Title: TG 17:1_18:1_22:6

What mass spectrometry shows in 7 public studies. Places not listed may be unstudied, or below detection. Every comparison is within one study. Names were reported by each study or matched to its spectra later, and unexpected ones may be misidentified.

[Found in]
  liver (Mus musculus) [3 studies]
  white adipose tissue (Homo sapiens) [1 study]
  brown adipose tissue (Mus musculus) [1 study]
  ear skin (Mus musculus) [1 study]
  kidney (Mus musculus) [1 study]
  skeletal muscle (Mus musculus) [1 study]
  blood serum (Mus musculus) [1 study]
  inguinal adipose tissue (Mus musculus) [1 study]
  perigonadal adipose tissue (Mus musculus) [1 study]
  liver tumor (Mus musculus) [1 study]

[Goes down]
  plasma of wild male Mozambique tilapia; pansteatitis-affected vs healthy, in males: 1.8× (n=13)